**Canis lupus AARS1 – Alanine--tRNA ligase [F1P7C2]**

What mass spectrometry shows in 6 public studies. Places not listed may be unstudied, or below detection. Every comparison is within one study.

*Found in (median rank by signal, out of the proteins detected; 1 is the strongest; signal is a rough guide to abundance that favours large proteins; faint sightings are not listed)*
- endothelial colony-forming cells | no. 23 of 7200 (1 study)
- SI-6 cells (Canis lupus familiaris with Influenza A virus) | no. 180 of 1300 (1 study)
- MDCK cells (Canis lupus familiaris with Influenza A virus) | no. 180 of 1300 (1 study)
- mammary tumor | no. 840 of 2000 (1 study)

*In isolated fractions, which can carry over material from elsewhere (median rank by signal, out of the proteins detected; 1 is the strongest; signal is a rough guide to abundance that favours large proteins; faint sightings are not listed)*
- dog uterine stromal cells, extracellular vesicles | no. 330 of 2200 (1 study)
- adipose-derived mesenchymal stem cells, culture medium | no. 220 of 770 (1 study)

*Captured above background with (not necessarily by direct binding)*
- streptavidin pull-downs of APEX2 proximity-labelled proteins from MDCK-II cells | Pals1-APEX2-EGFP with H2O2 (0 min) vs no-peroxide control | 8-fold (n=3)